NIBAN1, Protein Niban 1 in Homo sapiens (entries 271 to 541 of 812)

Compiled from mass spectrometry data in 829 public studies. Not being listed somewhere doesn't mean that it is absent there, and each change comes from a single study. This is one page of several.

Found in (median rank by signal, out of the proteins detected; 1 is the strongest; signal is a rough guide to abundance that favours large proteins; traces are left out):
  SIG-M5 cells  no. 1900 of 5800 (1 study)
  MM.1S cells  no. 1900 of 5400 (5 studies, 1300 to 2300)
  SK-MEL-28 cells  no. 2600 of 11000 (1 study)
  B cells  no. 1800 of 4900 (2 studies, 1500 to 2000)
  urine  no. 1200 of 2300 (2 studies, 1200 to 1300)
  CD4+ T cells  no. 1300 of 2700 (3 studies, 1200 to 1600)
  HFF-1 cells (Homo sapiens with Human betaherpesvirus 5)  no. 1800 of 5100 (1 study)
  monocytes (Homo sapiens with Zika virus)  no. 1400 of 2800 (1 study)
  drain fluid  no. 1000 of 1500 (1 study)
  CaOV3 cells  no. 1800 of 5000 (1 study)
  HL-60 cells  no. 1900 of 5500 (4 studies, 1200 to 2600)
  articular chondrocytes  no. 2200 of 7200 (1 study)
  KM12SM cells  no. 2100 of 6700 (1 study)
  lung airway cells  no. 1000 of 1500 (1 study)
  HFE145 cells  no. 1300 of 2400 (1 study)
  CD3+ T cells  no. 1500 of 3100 (1 study)
  vertebra  no. 2000 of 5700 (1 study)
  QBI-293 cells  no. 2200 of 7000 (1 study)
  midbrain organoids  no. 2100 of 6300 (1 study)
  surgical drain fluid  no. 1100 of 1700 (1 study)
  keratinocytes  no. 1700 of 4000 (3 studies, 1600 to 1900)
  oral squamous cell carcinoma tissue  no. 1100 of 1700 (1 study)
  ME-1 cells  no. 2000 of 5800 (1 study)
  bone marrow stromal cells  no. 1400 of 2800 (2 studies, 400 to 2400)
  luminal progenitor cells  no. 2000 of 5800 (1 study)
  CD34+ bone marrow cells  no. 1700 of 4100 (1 study)
  PNT1A cells  no. 1900 of 5300 (1 study)
  pelvis  no. 2000 of 5400 (1 study)
  tumor pericytes  no. 2000 of 5600 (1 study)
  SQ20B cells  no. 1500 of 3200 (1 study)
  platelets  no. 1600 of 3500 (4 studies, 1500 to 2400)
  H460 cells  no. 1900 of 4800 (2 studies, 1800 to 2000)
  DKFZ-BT66 cells  no. 2100 of 5700 (1 study)
  cervical squamous cell carcinoma cells  no. 2200 of 6300 (1 study)
  SUIT-2 cells  no. 1300 of 2300 (2 studies)
  patient-derived glioblastoma cells  no. 1800 of 4100 (1 study)
  bone marrow leukemic blasts  no. 1300 of 2200 (1 study)
  leukemic stem/progenitor cells  no. 2400 of 7800 (1 study)
  liver metastasis  no. 2300 of 7000 (1 study)
  peripheral blood leukemia cells  no. 2100 of 5600 (3 studies, 1600 to 2600)
  BT40 cells  no. 1900 of 4600 (1 study)
  sonicate fluid  no. 1500 of 2700 (1 study)
  AC16 cells  no. 2200 of 6500 (2 studies, 2200 to 2300)
  skin tumor  no. 2200 of 6500 (1 study)
  bronchial epithelial cells (Homo sapiens with Severe acute respiratory syndrome-related coronavirus)  no. 2100 of 5400 (1 study)
  786-O cells  no. 1200 of 1900 (2 studies, 1000 to 1400)
  3D bone model  no. 1600 of 3300 (1 study)
  WM-266-4 cells  no. 1400 of 2500 (1 study)
  HT-1080 cells  no. 2000 of 5000 (5 studies, 1500 to 2900)
  urothelial tumoroids  no. 1800 of 3800 (1 study)
  intrahepatic cholangiocarcinoma cell lines  no. 1500 of 2700 (1 study)
  subcutaneous adipose tissue  no. 2000 of 4800 (2 studies, 1500 to 2400)
  placenta barrier model  no. 2400 of 7000 (1 study)
  HPNE cells  no. 2000 of 4900 (1 study)
  A375 cells  no. 2200 of 6000 (12 studies, middle half 1400 to 2800)
  Panc 10.05 cells  no. 2100 of 5500 (1 study)
  SCC13 cells  no. 1900 of 4400 (1 study)
  ML-2 cells  no. 2200 of 5800 (1 study)
  OV81.2 cells  no. 2500 of 7200 (1 study)
  N/TERT keratinocytes  no. 2000 of 4700 (1 study)
  DKFZ-BT40 cells  no. 2200 of 5600 (1 study)
  K562 cells  no. 2400 of 6500 (16 studies, middle half 1900 to 3900)
  trigeminal ganglion  no. 1400 of 2300 (1 study)
  iPSC-derived cardiomyocytes  no. 2300 of 6000 (3 studies, 1600 to 3600)
  iPSC-derived astrocytes  no. 2500 of 6900 (3 studies, 1200 to 2900)
  metastatic pancreatic ductal adenocarcinoma tumor  no. 2500 of 7000 (1 study)
  soleus muscle  no. 1800 of 3600 (1 study)
  skull  no. 2100 of 5100 (1 study)
  bronchial epithelial cells (Homo sapiens with Severe acute respiratory syndrome coronavirus 2)  no. 2200 of 5400 (1 study)
  tumor interstitial fluid  no. 1400 of 2200 (1 study)
  HMC3 cells  no. 2700 of 8100 (2 studies, 1300 to 4200)
  BJ fibroblasts  no. 1500 of 2500 (1 study)
  H226 cells  no. 1700 of 3100 (1 study)
  hTERT RPE-1 cells  no. 2600 of 7100 (3 studies, 1200 to 4600)
  liver spheroids  no. 2300 of 5900 (1 study)
  TEX cells  no. 2500 of 6800 (1 study)
  A375R cells  no. 2300 of 5600 (1 study)
  metastatic tumor  no. 1400 of 2100 (1 study)
  KYSE-270 cells  no. 2800 of 8300 (1 study)
  conventional CD4+ T cells  no. 1700 of 3000 (1 study)
  small airway  no. 1600 of 2600 (1 study)
  adipose-derived stem cells  no. 1700 of 3100 (1 study)
  enteroids  no. 2500 of 6300 (1 study)
  adipose tissue mast cells  no. 1700 of 3000 (1 study)
  Ewing sarcoma xenograft tumors (Homo sapiens with Mus musculus)  no. 2300 of 5600 (1 study)
  pericytes  no. 2500 of 6500 (1 study)
  NCI-H292 cells  no. 1400 of 2000 (1 study)
  urothelial tumor cells  no. 1900 of 3700 (1 study)
  colorectal tumor  no. 2600 of 6600 (2 studies, 1400 to 3800)
  Kasumi-1 cells  no. 2100 of 4500 (3 studies, 1900 to 2600)
  MOLT-16 cells  no. 1800 of 3400 (1 study)
  HFF-1 cells (Homo sapiens with Monkeypox virus)  no. 1800 of 3000 (1 study)
  cancer cell lines  no. 2700 of 6900 (2 studies, 2000 to 3300)
  LS174T cells  no. 1900 of 3500 (1 study)
  limbal epithelial stem cells  no. 2100 of 4100 (1 study)
  triple-negative breast cancer cells  no. 1500 of 2300 (1 study)
  HMy2.C1R cells  no. 2800 of 7700 (1 study)
  kidney tubulointerstitium  no. 2700 of 6800 (1 study)
  embryonic stem cells  no. 3100 of 9300 (2 studies, 1300 to 4900)
  SKOV3-IP1 cells  no. 2600 of 6300 (1 study)
  AMO-1 cells  no. 2400 of 5300 (1 study)
  mobilized peripheral blood CD34+ cells  no. 3000 of 8300 (1 study)
  Hep3B2.1-7 cells  no. 2700 of 6600 (1 study)
  MEG-01 cells  no. 2800 of 7300 (2 studies)
  thyroid gland  no. 2100 of 4100 (2 studies, 1300 to 3000)
  bone marrow mesenchymal stem cells  no. 2800 of 7100 (1 study)
  MKN45 cells  no. 1600 of 2400 (1 study)
  K029A cells  no. 2600 of 6300 (1 study)
  melanoma tumor  no. 1700 of 2700 (1 study)
  TIG-3 cells  no. 2700 of 6700 (1 study)
  ovarian carcinoma  no. 2200 of 4400 (1 study)
  osteoblasts  no. 2800 of 7100 (1 study)
  blood  no. 2000 of 3400 (1 study)
  bile duct  no. 2300 of 4600 (1 study)
  liver  no. 2300 of 4600 (8 studies, middle half 2000 to 2800)
  DU145 cells  no. 2700 of 6200 (2 studies, 2500 to 2900)
  cholangiocytes  no. 3000 of 7500 (1 study)
  MOLM-13 cells  no. 3000 of 7600 (2 studies, 1800 to 4200)
  SU.86.86 cells  no. 3100 of 7900 (1 study)
  umbilical vein endothelial cells  no. 2500 of 5200 (3 studies, 570 to 4100)
  intestinal epithelial cell monolayers  no. 2600 of 5500 (1 study)
  spleen  no. 2000 of 3200 (1 study)
  MEL202 R625G-DEG cells  no. 3100 of 7900 (1 study)
  AC16 cells (Homo sapiens with Severe acute respiratory syndrome coronavirus 2)  no. 2300 of 4400 (1 study)
  trophectoderm stem cells  no. 1900 of 3000 (1 study)
  22Rv1 cells  no. 2900 of 6700 (3 studies, 2300 to 3200)
  NCI-H1650 cells  no. 2000 of 3300 (1 study)
  JSQ-3 cells  no. 2000 of 3300 (1 study)
  meninges  no. 2000 of 3100 (1 study)
  hematopoietic stem cells  no. 2100 of 3500 (1 study)
  MCF-7 cells  no. 3000 of 7200 (4 studies, 260 to 5800)
  ovarian tumor  no. 3000 of 7300 (3 studies, 2000 to 3900)
  LNCaP cells  no. 2900 of 6400 (2 studies, 1700 to 4000)
  OVCAR-8 cells  no. 2800 of 6000 (3 studies, 830 to 3100)
  KG-1a cells  no. 2800 of 6000 (1 study)
  acute myeloid leukemia cells  no. 2300 of 4300 (1 study)
  SK-MEL-2 cells  no. 2900 of 6600 (1 study)
  NIH:OVCAR-3 cells  no. 2500 of 4900 (1 study)
  prostate cancer cells  no. 3300 of 8400 (2 studies, 1600 to 5100)
  KURAMOCHI cells  no. 2600 of 5100 (1 study)
  embryoid bodies  no. 3600 of 9500 (1 study)
  Ishikawa cells  no. 3000 of 6800 (1 study)
  gastric cancer cell lines  no. 3200 of 7500 (1 study)
  craniopharyngioma  no. 2200 of 3600 (1 study)
  glioblastoma stem cells  no. 2100 of 3400 (1 study)
  NB4 cells  no. 2600 of 4900 (2 studies)
  PC-3 cells  no. 2800 of 6000 (8 studies, middle half 2300 to 3600)
  pancreatic neuroendocrine neoplasm  no. 3100 of 7000 (1 study)
  glioblastoma tumor  no. 2100 of 3100 (1 study)
  EA.hy926 cells  no. 3300 of 7900 (2 studies)
  A431/CCKBR cells  no. 2200 of 3500 (1 study)
  pheochromocytoma cells  no. 2300 of 3600 (1 study)
  PEO1 cells  no. 3000 of 6300 (1 study)
  iPSC-derived endothelial cells  no. 3200 of 6700 (1 study)
  HUVEC-CS cells  no. 3000 of 5900 (1 study)
  liver sinusoidal endothelial cells  no. 3200 of 6800 (1 study)
  PEER cells  no. 2300 of 3400 (1 study)
  high-grade glioma  no. 2700 of 4600 (1 study)
  HPB-ALL cells  no. 2300 of 3200 (1 study)
  ileum  no. 2400 of 3500 (1 study)
  adrenal gland  no. 3400 of 6900 (2 studies, 3000 to 3700)
  NCI-H2030 cells  no. 3200 of 6200 (1 study)
  OVCAR-3 cells  no. 3800 of 8700 (2 studies, 3200 to 4400)
  kidney  no. 2800 of 4500 (3 studies, 820 to 3800)
  OV231 cells  no. 3500 of 7200 (1 study)
  lentoid bodies  no. 3900 of 8700 (1 study)
  IMR-90 cells  no. 3700 of 7500 (1 study)
  HK-2 cells  no. 2900 of 4600 (2 studies, 2600 to 3200)
  KM12 cells  no. 3200 of 5500 (2 studies, 1900 to 4400)
  EGI-1 cells  no. 3300 of 5800 (1 study)
  ovarian clear cell carcinoma cells  no. 3400 of 6100 (1 study)
  SH-SY5Y cells  no. 4000 of 8400 (3 studies, 860 to 5000)
  SiHa cells (Homo sapiens with Human papillomavirus type 16)  no. 2700 of 3900 (1 study)
  SW480 cells  no. 4000 of 8500 (3 studies, 3100 to 4700)
  MUTZ-3 cells  no. 2800 of 4200 (1 study)
  A549 cells  no. 3900 of 7700 (6 studies, 1200 to 5600)
  testis  no. 3400 of 5700 (1 study)
  T-REx-293 cells  no. 4200 of 8900 (1 study)
  choroid plexus organoids  no. 3600 of 6300 (1 study)
  HEK293 cells  no. 3800 of 7000 (17 studies, middle half 3100 to 4300)
  colon cancer cells  no. 3500 of 6100 (1 study)
  MCF7 and T47D cells  no. 3900 of 7400 (1 study)
  MV4-11 cells  no. 3500 of 6000 (3 studies, 2900 to 3800)
  induced pluripotent stem cells  no. 4100 of 7900 (8 studies, middle half 2800 to 4700)
  jejunal mucosa  no. 3700 of 6400 (1 study)
  KBM-7 cells  no. 4000 of 7500 (1 study)
  A1847 cells  no. 3100 of 4400 (1 study)
  Jurkat cells  no. 3800 of 6800 (3 studies, 2900 to 4300)
  giant cell tumor of bone cells  no. 3900 of 7000 (1 study)
  transplanted colon organoids  no. 3200 of 4700 (1 study)
  H1299 cells  no. 4100 of 7500 (2 studies, 3400 to 4800)
  cortical organoids  no. 3300 of 4800 (1 study)
  differentiated neural progenitor cells  no. 3800 of 5900 (1 study)
  OCI-AML3 cells  no. 3900 of 6000 (1 study)
  HCT116 cells  no. 4200 of 7200 (11 studies, middle half 3300 to 4400)
  N/TERT-1 keratinocytes  no. 4100 of 6900 (1 study)
  skin organoid epidermis  no. 4200 of 7100 (1 study)
  GAMG cells  no. 4200 of 7000 (2 studies, 4100 to 4200)
  Flp-In 293 cells  no. 4400 of 7700 (1 study)
  MD55A3 cells  no. 4400 of 7700 (1 study)
  RCC4 cells  no. 4100 of 6300 (1 study)
  trophectoderm-like cells  no. 4800 of 8600 (1 study)
  HEK293 Flp-In cells  no. 4700 of 8400 (1 study)
  A549-hACE2 cells (Homo sapiens with Severe acute respiratory syndrome coronavirus 2)  no. 4200 of 6700 (1 study)
  H441 cells  no. 4600 of 7600 (1 study)
  NCI-H1568 cells  no. 4500 of 7200 (1 study)
  A549-hACE2 cells  no. 4300 of 6700 (1 study)
  HEK293T cells  no. 4300 of 6400 (5 studies, 1400 to 5000)
  organotypic epidermis  no. 4400 of 6700 (1 study)
  LS180 cells  no. 5800 of 11000 (1 study)
  HUVEC  no. 4500 of 6500 (1 study)
  colon organoids  no. 5000 of 7500 (1 study)
  HAP1 cells  no. 5100 of 7600 (5 studies, 4200 to 6600)
  A2780 cells  no. 5000 of 7300 (1 study)
  medulloblastoma  no. 5300 of 7700 (2 studies, 4900 to 5700)
  HepG2 cells  no. 5700 of 8200 (1 study)
  medulloblastoma tumor  no. 5700 of 8300 (1 study)
  D283 Med cells  no. 6600 of 9600 (1 study)

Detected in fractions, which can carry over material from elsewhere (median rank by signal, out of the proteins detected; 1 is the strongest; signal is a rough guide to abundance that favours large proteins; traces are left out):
  seminal plasma, extracellular vesicles  no. 49 of 2200 (1 study)
  appendix, lysosome-enriched fraction  no. 96 of 2100 (1 study)
  MOLM-14 cells, extracellular vesicles  no. 170 of 2800 (1 study)
  C91/PL cells, virions (Homo sapiens with Human T-lymphotropic virus 1)  no. 150 of 2100 (1 study)
  primary NK cells, extracellular vesicles  no. 160 of 1700 (1 study)
  glioma cells, extracellular vesicles  no. 130 of 980 (1 study)
  plasma cells, cell surface  no. 300 of 3500 (1 study)
  carotid atherosclerotic plaque, extracellular vesicles  no. 170 of 980 (2 studies, 110 to 230)
  fibroblasts, cytosol  no. 420 of 6100 (1 study)
  iPSC-derived astrocytes, extracellular vesicles  no. 320 of 3600 (1 study)
  fibroblasts, cytosol (Homo sapiens with Murine respirovirus)  no. 440 of 5900 (1 study)
  aortic valve, extracellular vesicles  no. 180 of 900 (1 study)
  MT-2 cells, extracellular vesicles (Homo sapiens with human T-lymphotropic virus 1)  no. 150 of 570 (1 study)
  virions (Human betaherpesvirus 5 with Homo sapiens)  no. 330 of 2800 (1 study)
  HFFF-TERT fibroblasts, cell surface  no. 280 of 1900 (2 studies, 250 to 320)
  MDA-MB-231 cells, extracellular vesicles  no. 340 of 2000 (3 studies, 300 to 470)
  trophectoderm stem cells, extracellular vesicles  no. 370 of 2300 (1 study)
  iPSC-derived astrocytes, extracellular vesicles (Homo sapiens with JC polyomavirus)  no. 480 of 3600 (1 study)
  regulatory T cells, extracellular vesicles  no. 240 of 840 (1 study)
  CD4+ T cells, extracellular vesicles  no. 270 of 1000 (1 study)
  neutrophils, cytosol  no. 360 of 1500 (1 study)
  LAPC-4 cells, extracellular vesicles  no. 710 of 5600 (1 study)
  aorta, anion exchange late peak  no. 330 of 1200 (1 study)
  aorta, whole extract  no. 330 of 1200 (1 study)
  PLB-985 cells, extracellular vesicles  no. 400 of 1500 (1 study)
  PLB-985 cells, extracellular vesicles (Homo sapiens with Aspergillus fumigatus)  no. 420 of 1500 (1 study)
  ARPE-19 cells, extracellular vesicles  no. 460 of 1700 (1 study)
  THP-1 macrophages, lipid droplets  no. 450 of 1600 (1 study)
  RPE1 cells, DNA-protein cross-links  no. 560 of 2200 (1 study)
  breast adipose tissue, extracellular vesicles  no. 580 of 2300 (1 study)
  MDA-MB-231 cells, sheddome supernatant  no. 560 of 2100 (1 study)
  Jurkat cells, extracellular vesicles  no. 860 of 4600 (1 study)
  bronchial epithelial cells, mucus  no. 810 of 4000 (1 study)
  myeloma plasma cells, cell surface  no. 600 of 2000 (1 study)
  K562 cells, NP-40-soluble fraction  no. 980 of 5400 (1 study)
  DOK cells, migrasomes  no. 640 of 2300 (1 study)
  fibroblasts, organelles (Homo sapiens with Murine respirovirus)  no. 1100 of 6700 (1 study)
  nasal epithelial cells, mucus  no. 880 of 4000 (1 study)
  K562 cells, lysosomal insoluble fraction  no. 890 of 3600 (1 study)
  fibroblasts, organelles  no. 1200 of 6700 (1 study)
  MDA-MB-231 cells, nucleus  no. 1300 of 4600 (1 study)

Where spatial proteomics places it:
  cytosol  HFFF2 cells, SGBS adipocytes, SGBS preadipocytes, THP-1 cells, A549 cells
  cytoplasm  MRC-5 cells, fibroblasts, liver

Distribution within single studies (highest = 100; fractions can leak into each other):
  kidney cancer cell lines 100, thyroid cancer cells 100, central nervous system cancer cell lines 61, pleura cancer cell lines 43, down to biliary tract cancer cell lines 6
  hCMEC/D3 cells plasma membrane 100, hCMEC/D3 cells crude membranes 78, HBMEC/ciB cells plasma membrane 18, HBMEC/ciB cells crude membranes 11
  BT-549 cells 100, HCC70 cells 56, HCC1937 cells 39, HCC1187 cells 20, down to SK-BR-3 cells 14
  HCC1419 cells 100, SUM149PT cells 74, T47D cells 52, MDA-MB-157 cells 40, down to MCF7 cells 17
  MDA-MB-231 cells 100, BT-549 cells 100, MDA-MB-468 cells 49, SUM185PE cells 47, down to HCC1937 cells 26
  hepatic stellate cells 100, Kupffer cells 61, liver sinusoidal endothelial cells 8
  foreskin fibroblasts 100, induced pluripotent stem cells 28, embryoid bodies 13
  induced pluripotent stem cells 100, HT-29 cells 19, RKO cells 11
  foreskin fibroblasts 100, embryonic stem cells 63, embryoid bodies 52
  foreskin fibroblasts 100, embryoid bodies 38, embryonic stem cells 36